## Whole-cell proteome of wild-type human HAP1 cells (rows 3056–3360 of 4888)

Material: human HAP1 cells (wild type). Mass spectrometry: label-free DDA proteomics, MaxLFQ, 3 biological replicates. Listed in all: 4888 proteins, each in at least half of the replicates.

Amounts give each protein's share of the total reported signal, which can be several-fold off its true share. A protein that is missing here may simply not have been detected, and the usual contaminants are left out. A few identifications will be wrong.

| gene name | name | abundance (ppm) | found in |
| --- | --- | --- | --- |
| AURKA | Aurora kinase A | 32 | 3/3 |
| MED28 | Mediator of RNA polymerase II transcription subunit 28 | 32 | 3/3 |
| C1orf52 | UPF0690 protein C1orf52 | 32 | 3/3 |
| ZZEF1 | Zinc finger ZZ-type and EF-hand domain-containing protein 1 | 32 | 3/3 |
| MAD2L2 | Mitotic spindle assembly checkpoint protein MAD2B | 32 | 3/3 |
| MRPL28 | Large ribosomal subunit protein bL28m | 32 | 3/3 |
| VIRMA | Protein virilizer homolog | 32 | 3/3 |
| TCEAL3 | Transcription elongation factor A protein-like 3 | 32 | 3/3 |
| C5orf22 | UPF0489 protein C5orf22 | 32 | 3/3 |
| LDAH | Lipid droplet-associated hydrolase | 32 | 3/3 |
| PEF1 | Peflin | 32 | 3/3 |
| CCDC88A | Girdin | 32 | 3/3 |
| TCF20 | Transcription factor 20 | 32 | 3/3 |
| UBE4B | Ubiquitin conjugation factor E4 B | 32 | 3/3 |
| RCN3 | Reticulocalbin-3 | 32 | 3/3 |
| ATXN7L3B | Ataxin-7-like protein 3B | 32 | 3/3 |
| CPD | Carboxypeptidase D | 32 | 3/3 |
| TXNRD2 | Thioredoxin reductase 2, mitochondrial | 32 | 3/3 |
| GALM | Galactose mutarotase | 32 | 3/3 |
| PIP4K2A | Phosphatidylinositol 5-phosphate 4-kinase type-2 alpha | 32 | 2/3 |
| EXOC3 | Exocyst complex component 3 | 32 | 3/3 |
| IRF2BP1 | Interferon regulatory factor 2-binding protein 1 | 32 | 3/3 |
| EZH2 | Histone-lysine N-methyltransferase EZH2 | 31 | 3/3 |
| TK1 | Thymidine kinase, cytosolic | 31 | 3/3 |
| MRPL54 | Large ribosomal subunit protein mL54 | 31 | 3/3 |
| PDXP | Chronophin | 31 | 3/3 |
| SRA1 | Steroid receptor RNA activator 1 | 31 | 3/3 |
| SEC61A1 | Protein transport protein Sec61 subunit alpha isoform 1 | 31 | 3/3 |
| TAF2 | Transcription initiation factor TFIID subunit 2 | 31 | 3/3 |
| NR2C2AP | Nuclear receptor 2C2-associated protein | 31 | 3/3 |
| ZMAT2 | Zinc finger matrin-type protein 2 | 31 | 3/3 |
| ANO5 | Anoctamin-5 | 31 | 2/3 |
| MAX | Protein max | 31 | 3/3 |
| ASRGL1 | Isoaspartyl peptidase/L-asparaginase | 31 | 3/3 |
| CRLF3 | Cytokine receptor-like factor 3 | 31 | 3/3 |
| PAM16 | Mitochondrial import inner membrane translocase subunit TIM16 | 31 | 3/3 |
| VPS33B | Vacuolar protein sorting-associated protein 33B | 31 | 3/3 |
| HACL1 | 2-hydroxyacyl-CoA lyase 1 | 31 | 3/3 |
| ARAF | Serine/threonine-protein kinase A-Raf | 31 | 3/3 |
| RIPK1 | Receptor-interacting serine/threonine-protein kinase 1 | 31 | 3/3 |
| PEX11B | Peroxisomal membrane protein 11B | 31 | 2/3 |
| MAP4K5 | Mitogen-activated protein kinase kinase kinase kinase 5 | 31 | 3/3 |
| ISY1 | Pre-mRNA-splicing factor ISY1 homolog | 31 | 3/3 |
| HIBADH | 3-hydroxyisobutyrate dehydrogenase, mitochondrial | 31 | 3/3 |
| TJP2 | Tight junction protein 2 | 31 | 3/3 |
| SH3GLB2 | Endophilin-B2 | 31 | 3/3 |
| MFF | Mitochondrial fission factor | 31 | 3/3 |
| SSR1 | Translocon-associated protein subunit alpha | 31 | 3/3 |
| SDE2 | Splicing regulator SDE2 | 31 | 3/3 |
| RBPMS2 | RNA-binding protein with multiple splicing 2 | 31 | 3/3 |
| DUSP3 | Dual specificity protein phosphatase 3 | 31 | 3/3 |
| WAC | WW domain-containing adapter protein with coiled-coil | 31 | 3/3 |
| MRPL20 | Large ribosomal subunit protein bL20m | 31 | 3/3 |
| DNAJC2 | DnaJ homolog subfamily C member 2 | 31 | 3/3 |
| PNISR | Arginine/serine-rich protein PNISR | 31 | 3/3 |
| TEAD1 | Transcriptional enhancer factor TEF-1 | 31 | 3/3 |
| LMAN2 | Vesicular integral-membrane protein VIP36 | 31 | 3/3 |
| UGGT2 | UDP-glucose:glycoprotein glucosyltransferase 2 | 31 | 2/3 |
| PUDP | Pseudouridine-5'-phosphatase | 31 | 3/3 |
| PCIF1 | mRNA (2'-O-methyladenosine-N(6)-)-methyltransferase | 31 | 3/3 |
| NADK2 | NAD kinase 2, mitochondrial | 31 | 3/3 |
| MRPS35 | Small ribosomal subunit protein mS35 | 31 | 3/3 |
| ZMPSTE24 | CAAX prenyl protease 1 homolog | 31 | 3/3 |
| LMAN1 | Protein ERGIC-53 | 31 | 3/3 |
| ACAA1 | 3-ketoacyl-CoA thiolase, peroxisomal | 31 | 3/3 |
| MMUT | Methylmalonyl-CoA mutase, mitochondrial | 31 | 3/3 |
| LGALSL | Galectin-related protein | 31 | 3/3 |
| EIF4E2 | Eukaryotic translation initiation factor 4E type 2 | 31 | 3/3 |
| RILPL1 | RILP-like protein 1 | 31 | 3/3 |
| IQGAP3 | Ras GTPase-activating-like protein IQGAP3 | 31 | 3/3 |
| NRF1 | Nuclear respiratory factor 1 | 31 | 3/3 |
| METTL1 | tRNA (guanine-N(7)-)-methyltransferase | 31 | 3/3 |
| CAB39L | Calcium-binding protein 39-like | 30 | 2/3 |
| ZNF280C | Zinc finger protein 280C | 30 | 3/3 |
| TCAF1 | TRPM8 channel-associated factor 1 | 30 | 3/3 |
| UBR1 | E3 ubiquitin-protein ligase UBR1 | 30 | 3/3 |
| TLE5 | TLE family member 5 | 30 | 3/3 |
| TCIRG1 | V-type proton ATPase 116 kDa subunit a 3 | 30 | 3/3 |
| SEC63 | Translocation protein SEC63 homolog | 30 | 3/3 |
| ELP3 | Elongator complex protein 3 | 30 | 3/3 |
| YEATS4 | YEATS domain-containing protein 4 | 30 | 3/3 |
| DHX29 | ATP-dependent RNA helicase DHX29 | 30 | 3/3 |
| AP1S1 | AP-1 complex subunit sigma-1A | 30 | 3/3 |
| GINS1 | DNA replication complex GINS protein PSF1 | 30 | 3/3 |
| GINS3 | DNA replication complex GINS protein PSF3 | 30 | 3/3 |
| PTPN12 | Tyrosine-protein phosphatase non-receptor type 12 | 30 | 3/3 |
| MLLT1 | Protein ENL | 30 | 3/3 |
| ERCC2 | General transcription and DNA repair factor IIH helicase subunit XPD | 30 | 3/3 |
| BABAM2 | BRISC and BRCA1-A complex member 2 | 30 | 3/3 |
| BLOC1S2 | Biogenesis of lysosome-related organelles complex 1 subunit 2 | 30 | 3/3 |
| NOSIP | Nitric oxide synthase-interacting protein | 30 | 3/3 |
| PLBD2 | Putative phospholipase B-like 2 | 30 | 3/3 |
| UBXN4 | UBX domain-containing protein 4 | 30 | 3/3 |
| NOP9 | Nucleolar protein 9 | 30 | 3/3 |
| USP13 | Ubiquitin carboxyl-terminal hydrolase 13 | 30 | 3/3 |
| WDR26 | WD repeat-containing protein 26 | 30 | 3/3 |
| HINT3 | Adenosine 5'-monophosphoramidase HINT3 | 30 | 3/3 |
| HLTF | Helicase-like transcription factor | 30 | 3/3 |
| TOPBP1 | DNA topoisomerase 2-binding protein 1 | 30 | 3/3 |
| INA | Alpha-internexin | 30 | 3/3 |
| COMT | Catechol O-methyltransferase | 30 | 3/3 |
| SCML2 | Sex comb on midleg-like protein 2 | 30 | 3/3 |
| IFIT5 | Interferon-induced protein with tetratricopeptide repeats 5 | 30 | 3/3 |
| RELCH | RAB11-binding protein RELCH | 30 | 3/3 |
| PTP4A2 | Protein tyrosine phosphatase type IVA 2 | 30 | 3/3 |
| UNC13B | Protein unc-13 homolog B | 30 | 3/3 |
| LRRC1 | Leucine-rich repeat-containing protein 1 | 30 | 3/3 |
| BPHL | Serine hydrolase BPHL | 30 | 3/3 |
| EXOC8 | Exocyst complex component 8 | 30 | 3/3 |
| WASHC4 | WASH complex subunit 4 | 30 | 3/3 |
| TP53RK | EKC/KEOPS complex subunit TP53RK | 30 | 3/3 |
| TRMT61A | tRNA (adenine(58)-N(1))-methyltransferase catalytic subunit TRMT61A | 30 | 3/3 |
| RPF1 | Ribosome production factor 1 | 30 | 3/3 |
| TRAFD1 | TRAF-type zinc finger domain-containing protein 1 | 30 | 3/3 |
| ATP6V1D | V-type proton ATPase subunit D | 30 | 3/3 |
| DPP8 | Dipeptidyl peptidase 8 | 30 | 3/3 |
| TTC12 | Tetratricopeptide repeat protein 12 | 30 | 2/3 |
| UQCC1 | Ubiquinol-cytochrome c reductase complex assembly factor 1 | 30 | 3/3 |
| MRPL19 | Large ribosomal subunit protein bL19m | 30 | 3/3 |
| CCDC85C | Coiled-coil domain-containing protein 85C | 30 | 3/3 |
| BET1L | BET1-like protein | 30 | 3/3 |
| NUDT15 | Nucleotide triphosphate diphosphatase NUDT15 | 30 | 3/3 |
| TUBGCP4 | Gamma-tubulin complex component 4 | 30 | 3/3 |
| GALNT2 | Polypeptide N-acetylgalactosaminyltransferase 2 | 30 | 3/3 |
| TMED3 | Transmembrane emp24 domain-containing protein 3 | 30 | 3/3 |
| SMARCD2 | SWI/SNF-related matrix-associated actin-dependent regulator of chromatin subfamily D member 2 | 30 | 3/3 |
| CDC40 | Pre-mRNA-processing factor 17 | 30 | 3/3 |
| SLC25A4 | ADP/ATP translocase 1 | 30 | 3/3 |
| NUDT2 | Bis(5'-nucleosyl)-tetraphosphatase [asymmetrical] | 30 | 3/3 |
| EIF4G3 | Eukaryotic translation initiation factor 4 gamma 3 | 30 | 3/3 |
| FBXO30 | F-box only protein 30 | 30 | 3/3 |
| TDP2 | Tyrosyl-DNA phosphodiesterase 2 | 30 | 3/3 |
| EVC2 | Limbin | 30 | 2/3 |
| CASP7 | Caspase-7 | 30 | 3/3 |
| RBBP9 | Serine hydrolase RBBP9 | 30 | 3/3 |
| RBM15 | RNA-binding protein 15 | 30 | 3/3 |
| POLR2G | DNA-directed RNA polymerase II subunit RPB7 | 30 | 2/3 |
| PIK3R4 | Phosphoinositide 3-kinase regulatory subunit 4 | 30 | 3/3 |
| SREK1IP1 | Protein SREK1IP1 | 30 | 3/3 |
| MCFD2 | Multiple coagulation factor deficiency protein 2 | 30 | 3/3 |
| TRAF3IP1 | TRAF3-interacting protein 1 | 30 | 2/3 |
| ABHD11 | sn-1-specific diacylglycerol lipase ABHD11 | 30 | 3/3 |
| GGA2 | ADP-ribosylation factor-binding protein GGA2 | 29 | 3/3 |
| HAUS1 | HAUS augmin-like complex subunit 1 | 29 | 3/3 |
| SPIN1 | Spindlin-1 | 29 | 3/3 |
| GNA13 | Guanine nucleotide-binding protein subunit alpha-13 | 29 | 3/3 |
| FMC1 | Protein FMC1 homolog | 29 | 3/3 |
| CARS2 | Probable cysteine--tRNA ligase, mitochondrial | 29 | 3/3 |
| SNX4 | Sorting nexin-4 | 29 | 3/3 |
| SLC39A10 | Zinc transporter ZIP10 | 29 | 3/3 |
| NFYC | Nuclear transcription factor Y subunit gamma | 29 | 3/3 |
| AKR1B15 | Aldo-keto reductase family 1 member B15 | 29 | 3/3 |
| IRF3 | Interferon regulatory factor 3 | 29 | 3/3 |
| GCLM | Glutamate--cysteine ligase regulatory subunit | 29 | 3/3 |
| NUF2 | Kinetochore protein Nuf2 | 29 | 3/3 |
| SFSWAP | Splicing factor, suppressor of white-apricot homolog | 29 | 3/3 |
| EXOC1 | Exocyst complex component 1 | 29 | 3/3 |
| PDE6D | Retinal rod rhodopsin-sensitive cGMP 3',5'-cyclic phosphodiesterase subunit delta | 29 | 3/3 |
| SPOUT1 | 28S rRNA (uridine-N(3))-methyltransferase | 29 | 3/3 |
| NELFA | Negative elongation factor A | 29 | 3/3 |
| DNAJC10 | DnaJ homolog subfamily C member 10 | 29 | 3/3 |
| GPD2 | Glycerol-3-phosphate dehydrogenase, mitochondrial | 29 | 3/3 |
| IVNS1ABP | Influenza virus NS1A-binding protein | 29 | 3/3 |
| VPS53 | Vacuolar protein sorting-associated protein 53 homolog | 29 | 3/3 |
| CHCHD5 | Coiled-coil-helix-coiled-coil-helix domain-containing protein 5 | 29 | 3/3 |
| TTI1 | TELO2-interacting protein 1 homolog | 29 | 3/3 |
| WDR54 | WD repeat-containing protein 54 | 29 | 3/3 |
| UBE3C | Ubiquitin-protein ligase E3C | 29 | 3/3 |
| MIS18A | Protein Mis18-alpha | 29 | 3/3 |
| GALE | UDP-glucose 4-epimerase | 29 | 3/3 |
| MRPL15 | Large ribosomal subunit protein uL15m | 29 | 3/3 |
| AKAP9 | A-kinase anchor protein 9 | 29 | 3/3 |
| GOLGA2 | Golgin subfamily A member 2 | 29 | 3/3 |
| OVCA2 | Esterase OVCA2 | 29 | 3/3 |
| COG3 | Conserved oligomeric Golgi complex subunit 3 | 29 | 3/3 |
| HAX1 | HCLS1-associated protein X-1 | 29 | 3/3 |
| FUCA1 | Tissue alpha-L-fucosidase | 29 | 3/3 |
| EIPR1 | EARP and GARP complex-interacting protein 1 | 29 | 3/3 |
| VPS16 | Vacuolar protein sorting-associated protein 16 homolog | 29 | 3/3 |
| CASK | Peripheral plasma membrane protein CASK | 29 | 3/3 |
| LRCH2 | Leucine-rich repeat and calponin homology domain-containing protein 2 | 29 | 3/3 |
| NHEJ1 | Non-homologous end-joining factor 1 | 29 | 3/3 |
| ACADS | Short-chain specific acyl-CoA dehydrogenase, mitochondrial | 29 | 3/3 |
| ANAPC4 | Anaphase-promoting complex subunit 4 | 29 | 3/3 |
| ATP1B1 | Sodium/potassium-transporting ATPase subunit beta-1 | 29 | 3/3 |
| RP2 | Protein XRP2 | 29 | 3/3 |
| PDCL | Phosducin-like protein | 29 | 3/3 |
| PPFIA1 | Liprin-alpha-1 | 29 | 3/3 |
| HAUS3 | HAUS augmin-like complex subunit 3 | 29 | 3/3 |
| SETD3 | Actin-histidine N-methyltransferase | 29 | 3/3 |
| TTC4 | Tetratricopeptide repeat protein 4 | 29 | 3/3 |
| TTC5 | Tetratricopeptide repeat protein 5 | 29 | 3/3 |
| TRIAP1 | TP53-regulated inhibitor of apoptosis 1 | 29 | 3/3 |
| PPCS | Phosphopantothenate--cysteine ligase | 29 | 3/3 |
| FHL3 | Four and a half LIM domains protein 3 | 29 | 3/3 |
| PAK4 | Serine/threonine-protein kinase PAK 4 | 29 | 3/3 |
| PPP4R3B | Serine/threonine-protein phosphatase 4 regulatory subunit 3B | 28 | 3/3 |
| AARS2 | Alanine--tRNA ligase, mitochondrial | 28 | 3/3 |
| GATAD2A | Transcriptional repressor p66-alpha | 28 | 3/3 |
| PRUNE1 | Exopolyphosphatase PRUNE1 | 28 | 3/3 |
| FAR1 | Fatty acyl-CoA reductase 1 | 28 | 3/3 |
| MRPL17 | Large ribosomal subunit protein bL17m | 28 | 3/3 |
| ORC4 | Origin recognition complex subunit 4 | 28 | 3/3 |
| MED8 | Mediator of RNA polymerase II transcription subunit 8 | 28 | 3/3 |
| CREBBP | CREB-binding protein | 28 | 3/3 |
| THNSL1 | Threonine synthase-like 1 | 28 | 3/3 |
| TAOK1 | Serine/threonine-protein kinase TAO1 | 28 | 3/3 |
| BICD2 | Protein bicaudal D homolog 2 | 28 | 3/3 |
| MAPK9 | Mitogen-activated protein kinase 9 | 28 | 3/3 |
| SEC24D | Protein transport protein Sec24D | 28 | 3/3 |
| ZNF185 | Zinc finger protein 185 | 28 | 3/3 |
| RENBP | N-acylglucosamine 2-epimerase | 28 | 3/3 |
| RCHY1 | RING finger and CHY zinc finger domain-containing protein 1 | 28 | 3/3 |
| TRAPPC11 | Trafficking protein particle complex subunit 11 | 28 | 3/3 |
| GM2A | Ganglioside GM2 activator | 28 | 3/3 |
| RAB3D | Ras-related protein Rab-3D | 28 | 3/3 |
| SCO1 | Protein SCO1 homolog, mitochondrial | 28 | 3/3 |
| CORO1A | Coronin-1A | 28 | 3/3 |
| NDUFV3 | NADH dehydrogenase [ubiquinone] flavoprotein 3, mitochondrial | 28 | 3/3 |
| ACBD7 | Acyl-CoA-binding domain-containing protein 7 | 28 | 3/3 |
| ZBTB21 | Zinc finger and BTB domain-containing protein 21 | 28 | 3/3 |
| ARHGEF7 | Rho guanine nucleotide exchange factor 7 | 28 | 3/3 |
| GTF3C6 | General transcription factor 3C polypeptide 6 | 28 | 3/3 |
| ASB3 | Ankyrin repeat and SOCS box protein 3 | 28 | 3/3 |
| IKBKG | NF-kappa-B essential modulator | 28 | 3/3 |
| NUCB1 | Nucleobindin-1 | 28 | 3/3 |
| TATDN1 | Deoxyribonuclease TATDN1 | 28 | 3/3 |
| CELF2 | CUGBP Elav-like family member 2 | 28 | 3/3 |
| GNL2 | Nucleolar GTP-binding protein 2 | 28 | 3/3 |
| YIPF5 | Protein YIPF5 | 28 | 3/3 |
| UBAC1 | Ubiquitin-associated domain-containing protein 1 | 28 | 3/3 |
| CUTC | Copper homeostasis protein cutC homolog | 28 | 3/3 |
| CSTF2T | Cleavage stimulation factor subunit 2 tau variant | 28 | 3/3 |
| RTCA | RNA 3'-terminal phosphate cyclase | 28 | 3/3 |
| CEP97 | Centrosomal protein of 97 kDa | 28 | 3/3 |
| ISOC2 | Isochorismatase domain-containing protein 2 | 28 | 3/3 |
| ATP5MF | ATP synthase F(0) complex subunit f, mitochondrial | 28 | 3/3 |
| GALK2 | N-acetylgalactosamine kinase | 28 | 3/3 |
| KRT8 | Keratin, type II cytoskeletal 8 | 28 | 3/3 |
| PHF23 | PHD finger protein 23 | 28 | 3/3 |
| C12orf57 | Protein C10 | 28 | 3/3 |
| GNAI1 | Guanine nucleotide-binding protein G(i) subunit alpha-1 | 28 | 3/3 |
| RBM5 | RNA-binding protein 5 | 28 | 3/3 |
| CKS1B | Cyclin-dependent kinases regulatory subunit 1 | 28 | 3/3 |
| NUBP2 | Cytosolic Fe-S cluster assembly factor NUBP2 | 28 | 3/3 |
| CEP55 | Centrosomal protein of 55 kDa | 28 | 3/3 |
| ARID1B | AT-rich interactive domain-containing protein 1B | 28 | 3/3 |
| MRPL16 | Large ribosomal subunit protein uL16m | 28 | 3/3 |
| PIP4P1 | Type 1 phosphatidylinositol 4,5-bisphosphate 4-phosphatase | 27 | 2/3 |
| SLC39A14 | Metal cation symporter ZIP14 | 27 | 3/3 |
| HPSE | Heparanase | 27 | 3/3 |
| MCM3AP | Germinal-center associated nuclear protein | 27 | 3/3 |
| MRPS28 | Small ribosomal subunit protein bS1m | 27 | 3/3 |
| COQ8A | Atypical kinase COQ8A, mitochondrial | 27 | 3/3 |
| IGFBP2 | Insulin-like growth factor-binding protein 2 | 27 | 3/3 |
| CRAT | Carnitine O-acetyltransferase | 27 | 3/3 |
| HIP1R | Huntingtin-interacting protein 1-related protein | 27 | 3/3 |
| MRPL11 | Large ribosomal subunit protein uL11m | 27 | 3/3 |
| KLC4 | Kinesin light chain 4 | 27 | 3/3 |
| ADA | Adenosine deaminase | 27 | 3/3 |
| TRAPPC1 | Trafficking protein particle complex subunit 1 | 27 | 3/3 |
| PGGT1B | Geranylgeranyl transferase type-1 subunit beta | 27 | 3/3 |
| SNF8 | Vacuolar-sorting protein SNF8 | 27 | 3/3 |
| INCENP | Inner centromere protein | 27 | 3/3 |
| STXBP3 | Syntaxin-binding protein 3 | 27 | 3/3 |
| RBM27 | RNA-binding protein 27 | 27 | 3/3 |
| ACAP2 | Arf-GAP with coiled-coil, ANK repeat and PH domain-containing protein 2 | 27 | 3/3 |
| PTGFRN | Prostaglandin F2 receptor negative regulator | 27 | 3/3 |
| GLG1 | Golgi apparatus protein 1 | 27 | 3/3 |
| TRIM22 | E3 ubiquitin-protein ligase TRIM22 | 27 | 3/3 |
| BMI1 | Polycomb complex protein BMI-1 | 27 | 3/3 |
| SNX9 | Sorting nexin-9 | 27 | 3/3 |
| ANAPC5 | Anaphase-promoting complex subunit 5 | 27 | 3/3 |
| ABHD10 | Palmitoyl-protein thioesterase ABHD10, mitochondrial | 27 | 3/3 |
| INTS1 | Integrator complex subunit 1 | 27 | 3/3 |
| PALD1 | Paladin | 27 | 3/3 |
| LACTB | Serine beta-lactamase-like protein LACTB, mitochondrial | 27 | 3/3 |
| RELA | Transcription factor p65 | 27 | 3/3 |
| OTULIN | Ubiquitin thioesterase otulin | 27 | 3/3 |
| CHM | Rab proteins geranylgeranyltransferase component A 1 | 27 | 3/3 |
| RAP2B | Ras-related protein Rap-2b | 27 | 3/3 |
| BPTF | Nucleosome-remodeling factor subunit BPTF | 27 | 3/3 |
| INTS9 | Integrator complex subunit 9 | 27 | 3/3 |
| CTDSPL2 | CTD small phosphatase-like protein 2 | 27 | 3/3 |
| MRPS14 | Small ribosomal subunit protein uS14m | 27 | 3/3 |
| PHF14 | PHD finger protein 14 | 27 | 3/3 |
| RB1CC1 | RB1-inducible coiled-coil protein 1 | 27 | 3/3 |
| FHOD1 | FH1/FH2 domain-containing protein 1 | 27 | 3/3 |
| PRMT7 | Protein arginine N-methyltransferase 7 | 27 | 3/3 |
| TMEM30A | Cell cycle control protein 50A | 27 | 3/3 |
| TRAPPC12 | Trafficking protein particle complex subunit 12 | 27 | 3/3 |
| AIDA | Axin interactor, dorsalization-associated protein | 27 | 3/3 |
| EARS2 | Nondiscriminating glutamyl-tRNA synthetase EARS2, mitochondrial | 27 | 3/3 |
| VAV2 | Guanine nucleotide exchange factor VAV2 | 27 | 3/3 |
| FAM107B | Protein FAM107B | 27 | 3/3 |
| SDSL | Serine dehydratase-like | 27 | 3/3 |
| PIGT | GPI-anchor transamidase component PIGT | 27 | 3/3 |
| ACOT13 | Acyl-coenzyme A thioesterase 13 | 27 | 3/3 |
| MRPL57 | Large ribosomal subunit protein mL63 | 27 | 3/3 |
| CCNA2 | Cyclin-A2 | 27 | 3/3 |
| SHCBP1 | SHC SH2 domain-binding protein 1 | 27 | 3/3 |
| GSE1 | Genetic suppressor element 1 | 27 | 3/3 |
| SDCBP | Syntenin-1 | 27 | 3/3 |
| PMS2 | Mismatch repair endonuclease PMS2 | 27 | 3/3 |
| PPP6R2 | Serine/threonine-protein phosphatase 6 regulatory subunit 2 | 27 | 3/3 |